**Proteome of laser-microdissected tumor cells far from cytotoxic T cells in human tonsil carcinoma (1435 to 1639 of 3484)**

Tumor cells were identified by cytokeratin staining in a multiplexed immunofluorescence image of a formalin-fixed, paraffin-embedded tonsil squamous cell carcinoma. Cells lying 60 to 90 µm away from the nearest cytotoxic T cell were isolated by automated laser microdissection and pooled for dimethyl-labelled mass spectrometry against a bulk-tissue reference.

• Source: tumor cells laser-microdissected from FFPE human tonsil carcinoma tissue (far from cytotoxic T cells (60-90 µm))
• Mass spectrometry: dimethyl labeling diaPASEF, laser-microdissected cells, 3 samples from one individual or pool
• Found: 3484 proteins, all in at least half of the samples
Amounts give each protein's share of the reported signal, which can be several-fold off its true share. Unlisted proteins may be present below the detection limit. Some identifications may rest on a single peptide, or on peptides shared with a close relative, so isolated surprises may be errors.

VSNL1 (Visinin-like protein 1): 0.016%; BPNT1 (3'(2'),5'-bisphosphate nucleotidase 1): 0.016%; AQR (RNA helicase aquarius): 0.016%; PSAT1 (Phosphoserine aminotransferase): 0.016%; HP (Haptoglobin): 0.016%; SMARCE1 (SWI/SNF-related matrix-associated actin-dependent regulator of chromatin subfamily E member 1): 0.016%; OGFR (Opioid growth factor receptor): 0.016%; BMI1/PCGF2 (Polycomb complex protein BMI-1): 0.016%; PUF60 (Poly(U)-binding-splicing factor PUF60): 0.016%; EFHD2 (EF-hand domain-containing protein D2): 0.016%; URB2 (Unhealthy ribosome biogenesis protein 2 homolog): 0.016%; PTK2B (Protein-tyrosine kinase 2-beta): 0.016%; MYO1E (Unconventional myosin-Ie): 0.016%; EPB41L3 (Band 4.1-like protein 3): 0.016%; DTX3L (E3 ubiquitin-protein ligase DTX3L): 0.016%; C3 (Complement C3): 0.016%; EXOSC5 (Exosome complex component RRP46): 0.016%; RCC1 (Regulator of chromosome condensation): 0.015%; TAGLN (Transgelin): 0.015%; PPME1 (Protein phosphatase methylesterase 1): 0.015%; COPA (Coatomer subunit alpha): 0.015%; XRCC1 (DNA repair protein XRCC1): 0.015%; PPP3R1 (Calcineurin subunit B type 1): 0.015%; CPT1A (Carnitine O-palmitoyltransferase 1, liver isoform): 0.015%; SMC1A (Structural maintenance of chromosomes protein 1A): 0.015%.
ISG20 (Interferon-stimulated gene 20 kDa protein): 0.015%; ARFGAP3 (ADP-ribosylation factor GTPase-activating protein 3): 0.015%; SF3A3 (Splicing factor 3A subunit 3): 0.015%; TMEM245 (Transmembrane protein 245): 0.015%; ARMCX3 (Armadillo repeat-containing X-linked protein 3): 0.015%; LGALS3 (Galectin-3): 0.015%; H1-2 (Histone H1.2): 0.015%; AGT (Angiotensinogen): 0.015%; WDR44 (WD repeat-containing protein 44): 0.015%; TSG101 (Tumor susceptibility gene 101 protein): 0.015%; SMARCB1 (SWI/SNF-related matrix-associated actin-dependent regulator of chromatin subfamily B member 1): 0.015%; CCAR2 (Cell cycle and apoptosis regulator protein 2): 0.015%; SEC31A (Protein transport protein Sec31A): 0.015%; TP63 (Tumor protein 63): 0.015%; PPP3CA (Protein phosphatase 3 catalytic subunit alpha): 0.015%; NOL6 (Nucleolar protein 6): 0.015%; CIZ1 (Cip1-interacting zinc finger protein): 0.015%; MYL1 (Myosin light chain 1/3, skeletal muscle isoform): 0.015%; GBE1 (1,4-alpha-glucan-branching enzyme): 0.015%; CSNK2B (Casein kinase II subunit beta): 0.015%; TOR1AIP1 (Torsin-1A-interacting protein 1): 0.015%; ANK3 (Ankyrin-3): 0.015%; PPP1R12A (Protein phosphatase 1 regulatory subunit 12A): 0.015%; SRSF6 (Serine/arginine-rich splicing factor 6): 0.015%; ARMC1 (Armadillo repeat-containing protein 1): 0.015%.
NUDT5 (ADP-sugar pyrophosphatase): 0.015%; RPL4 (Large ribosomal subunit protein uL4): 0.015%; NASP (Nuclear autoantigenic sperm protein): 0.015%; FKBP15 (FK506-binding protein 15): 0.015%; CAT (Catalase): 0.015%; TIMM13 (Mitochondrial import inner membrane translocase subunit Tim13): 0.015%; SMARCC2 (SWI/SNF complex subunit SMARCC2): 0.015%; DNAJC11 (DnaJ homolog subfamily C member 11): 0.015%; UBE2L3 (Ubiquitin-conjugating enzyme E2 L3): 0.015%; DDX18 (ATP-dependent RNA helicase DDX18): 0.015%; ENSA (Alpha-endosulfine): 0.015%; LARS1 (Leucine--tRNA ligase, cytoplasmic): 0.015%; ARAP1 (Arf-GAP with Rho-GAP domain, ANK repeat and PH domain-containing protein 1): 0.015%; LRBA (Lipopolysaccharide-responsive and beige-like anchor protein): 0.015%; MAU2 (MAU2 chromatid cohesion factor homolog): 0.015%; NNT (NAD(P) transhydrogenase, mitochondrial): 0.015%; VMA21 (Vacuolar ATPase assembly integral membrane protein VMA21): 0.015%; NSL1 (Kinetochore-associated protein NSL1 homolog): 0.015%; LIMA1 (LIM domain and actin-binding protein 1): 0.015%; METAP1 (Methionine aminopeptidase 1): 0.015%; GCN1 (Stalled ribosome sensor GCN1): 0.015%; KRT2 (Keratin, type II cytoskeletal 2 epidermal): 0.015%; RPA2 (Replication protein A 32 kDa subunit): 0.015%; CCAR1 (Cell division cycle and apoptosis regulator protein 1): 0.015%; GALK1 (Galactokinase): 0.015%.
HS1BP3 (HCLS1-binding protein 3): 0.015%; PIN4 (Peptidyl-prolyl cis-trans isomerase NIMA-interacting 4): 0.015%; MYOF (Myoferlin): 0.015%; RING1 (E3 ubiquitin-protein ligase RING1): 0.015%; STXBP2 (Syntaxin-binding protein 2): 0.015%; RIGI (Antiviral innate immune response receptor RIG-I): 0.015%; INTS13 (Integrator complex subunit 13): 0.015%; PSMC3 (26S proteasome regulatory subunit 6A): 0.015%; AHCTF1 (Protein ELYS): 0.015%; MCCC2 (Methylcrotonoyl-CoA carboxylase beta chain, mitochondrial): 0.015%; SCAMP3 (Secretory carrier-associated membrane protein 3): 0.015%; PSMD6 (26S proteasome non-ATPase regulatory subunit 6): 0.015%; TPT1 (Translationally-controlled tumor protein): 0.015%; SDR16C5 (Epidermal retinol dehydrogenase 2): 0.015%; TPR (Nucleoprotein TPR): 0.015%; ACTL6A (Actin-like protein 6A): 0.015%; AARS2 (Alanine--tRNA ligase, mitochondrial): 0.015%; PRMT5 (Protein arginine N-methyltransferase 5): 0.015%; AIMP1 (Aminoacyl tRNA synthase complex-interacting multifunctional protein 1): 0.015%; ANAPC7 (Anaphase-promoting complex subunit 7): 0.015%; TIMM44 (Mitochondrial import inner membrane translocase subunit TIM44): 0.015%; GRHPR (Glyoxylate reductase/hydroxypyruvate reductase): 0.015%; IGHV3-64D (Immunoglobulin heavy variable 3-64D): 0.015%; PSAP (Prosaposin): 0.015%; PPID (Peptidyl-prolyl cis-trans isomerase D): 0.015%.
GMPPA (Mannose-1-phosphate guanylyltransferase regulatory subunit alpha): 0.015%; FTSJ3 (pre-rRNA 2'-O-ribose RNA methyltransferase FTSJ3): 0.015%; ARFGAP1 (ADP-ribosylation factor GTPase-activating protein 1): 0.015%; LONP1 (Lon protease homolog, mitochondrial): 0.015%; CRYBG1 (Beta/gamma crystallin domain-containing protein 1): 0.015%; ACLY (ATP-citrate synthase): 0.015%; EIF3H (Eukaryotic translation initiation factor 3 subunit H): 0.015%; CSRP1 (Cysteine and glycine-rich protein 1): 0.015%; PSMD12 (26S proteasome non-ATPase regulatory subunit 12): 0.014%; ZC3H11A (Zinc finger CCCH domain-containing protein 11A): 0.014%; PSMD1 (26S proteasome non-ATPase regulatory subunit 1): 0.014%; ATP5F1D (ATP synthase F(1) complex subunit delta, mitochondrial): 0.014%; PDCD10 (Programmed cell death protein 10): 0.014%; ST14 (Suppressor of tumorigenicity 14 protein): 0.014%; RPL10 (Large ribosomal subunit protein uL16): 0.014%; PICALM (Phosphatidylinositol-binding clathrin assembly protein): 0.014%; MYH11 (Myosin-11): 0.014%; SARNP (SAP domain-containing ribonucleoprotein): 0.014%; LIMS1 (LIM and senescent cell antigen-like-containing domain protein 1): 0.014%; NOLC1 (Nucleolar and coiled-body phosphoprotein 1): 0.014%; CFAP298 (Cilia- and flagella-associated protein 298): 0.014%; TTLL12 (Tubulin--tyrosine ligase-like protein 12): 0.014%; RIF1 (Telomere-associated protein RIF1): 0.014%; PSMG1 (Proteasome assembly chaperone 1): 0.014%; PRPF40A (Pre-mRNA-processing factor 40 homolog A): 0.014%.
CERT1 (Ceramide transfer protein): 0.014%; NUP205 (Nuclear pore complex protein Nup205): 0.014%; KRAS (GTPase KRas): 0.014%; TP53BP1 (TP53-binding protein 1): 0.014%; AGA (N(4)-(beta-N-acetylglucosaminyl)-L-asparaginase): 0.014%; COLGALT1 (Procollagen galactosyltransferase 1): 0.014%; LAMA4 (Laminin subunit alpha-4): 0.014%; NEDD1 (Protein NEDD1): 0.014%; COX4I1 (Cytochrome c oxidase subunit 4 isoform 1, mitochondrial): 0.014%; DDX50 (ATP-dependent RNA helicase DDX50): 0.014%; CHID1 (Chitinase domain-containing protein 1): 0.014%; NDUFS1 (NADH-ubiquinone oxidoreductase 75 kDa subunit, mitochondrial): 0.014%; PFAS (Phosphoribosylformylglycinamidine synthase): 0.014%; KTN1 (Kinectin): 0.014%; PPIG (Peptidyl-prolyl cis-trans isomerase G): 0.014%; TTR (Transthyretin): 0.014%; SUGT1 (Protein SGT1 homolog): 0.014%; CAMK2D (Calcium/calmodulin-dependent protein kinase type II subunit delta): 0.014%; RPS16 (Small ribosomal subunit protein uS9): 0.014%; AP1G1 (AP-1 complex subunit gamma-1): 0.014%; WDFY1 (WD repeat and FYVE domain-containing protein 1): 0.014%; PAF1 (RNA polymerase II-associated factor 1 homolog): 0.014%; POLR2H (DNA-directed RNA polymerases I, II, and III subunit RPABC3): 0.014%; FAU (Ubiquitin-like FUBI-ribosomal protein eS30 fusion protein): 0.014%; IPO5 (Importin-5): 0.014%.
RBM15 (RNA-binding protein 15): 0.014%; RMDN3 (Regulator of microtubule dynamics protein 3): 0.014%; ACAA1 (3-ketoacyl-CoA thiolase, peroxisomal): 0.014%; AGK (Acylglycerol kinase, mitochondrial): 0.014%; AARS1 (Alanine--tRNA ligase, cytoplasmic): 0.014%; SEPHS1 (Selenide, water dikinase 1): 0.014%; MRPS9 (Small ribosomal subunit protein uS9m): 0.014%; SWAP70 (Switch-associated protein 70): 0.014%; MTX2 (Metaxin-2): 0.014%; FUCA1 (Tissue alpha-L-fucosidase): 0.014%; BICD2 (Protein bicaudal D homolog 2): 0.014%; HEBP1 (Heme-binding protein 1): 0.014%; CNNM3 (Metal transporter CNNM3): 0.014%; PYM1 (Partner of Y14 and mago): 0.014%; WDR11 (WD repeat-containing protein 11): 0.014%; CPSF7 (Cleavage and polyadenylation specificity factor subunit 7): 0.014%; RPL8 (Large ribosomal subunit protein uL2): 0.014%; HCLS1 (Hematopoietic lineage cell-specific protein): 0.014%; ERBB2 (Receptor tyrosine-protein kinase erbB-2): 0.014%; GC (Vitamin D-binding protein): 0.014%; AP2A2 (AP-2 complex subunit alpha-2): 0.014%; DCXR (L-xylulose reductase): 0.014%; BOLA2 (BolA-like protein 2): 0.014%; HEBP2 (Heme-binding protein 2): 0.014%; PNKP (Bifunctional polynucleotide phosphatase/kinase): 0.014%.
BANF1 (Barrier-to-autointegration factor): 0.014%; IL16 (Pro-interleukin-16): 0.014%; IGLV8-61 (Immunoglobulin lambda variable 8-61): 0.014%; RAB27A (Ras-related protein Rab-27A): 0.014%; DUSP3 (Dual specificity protein phosphatase 3): 0.014%; MSH6 (DNA mismatch repair protein Msh6): 0.014%; XPO1 (Exportin-1): 0.014%; ORC5 (Origin recognition complex subunit 5): 0.014%; SRPRA (Signal recognition particle receptor subunit alpha): 0.014%; EXOSC10 (Exosome complex component 10): 0.014%; MBD2 (Methyl-CpG-binding domain protein 2): 0.014%; TPM2 (Tropomyosin beta chain): 0.014%; PPIB (Peptidyl-prolyl cis-trans isomerase B): 0.014%; HMGN3 (High mobility group nucleosome-binding domain-containing protein 3): 0.014%; CRKL (Crk-like protein): 0.014%; STIP1 (Stress-induced-phosphoprotein 1): 0.014%; NUP88 (Nuclear pore complex protein Nup88): 0.014%; CPT2 (Carnitine O-palmitoyltransferase 2, mitochondrial): 0.014%; NADSYN1 (Glutamine-dependent NAD(+) synthetase): 0.014%; BZW1 (eIF5-mimic protein 2): 0.014%; NAA10 (N-alpha-acetyltransferase 10): 0.014%; PSIP1 (PC4 and SFRS1-interacting protein): 0.014%; RBM12 (RNA-binding protein 12): 0.014%; NDUFS2 (NADH dehydrogenase [ubiquinone] iron-sulfur protein 2, mitochondrial): 0.014%; BZW2 (eIF5-mimic protein 1): 0.014%.
CDK2AP1 (Cyclin-dependent kinase 2-associated protein 1): 0.014%; SCARB2 (Lysosome membrane protein 2): 0.014%; GHITM (Growth hormone-inducible transmembrane protein): 0.014%; GPD1L (Glycerol-3-phosphate dehydrogenase 1-like protein): 0.013%; MYO6 (Unconventional myosin-VI): 0.013%.